cox20, Cytochrome c oxidase assembly protein cox20, mitochondrial, Schizosaccharomyces pombe

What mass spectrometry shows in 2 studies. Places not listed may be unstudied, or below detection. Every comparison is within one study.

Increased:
- Schizosaccharomyces pombe whole-cell lysates | phosphate-free medium for 24 h vs before starvation | 1.5×

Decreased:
- fission yeast p41-nmt1:slp1 cells grown in EMM | thiamine (3 h, slp1 repression) vs no thiamine (3 h) | 3.8× (n=4)
- fission yeast p41-nmt1:slp1 cells grown in EMM | thiamine (4 h, slp1 repression) vs 0 h | 2.7× (n=4)
- fission yeast p41-nmt1:slp1 cells grown in EMM | thiamine (5 h, slp1 repression) vs 0 h | 2.3× (n=4)
- fission yeast p41-nmt1:slp1 cells grown in EMM | thiamine (6 h, slp1 repression) vs 0 h | 2.7× (n=4)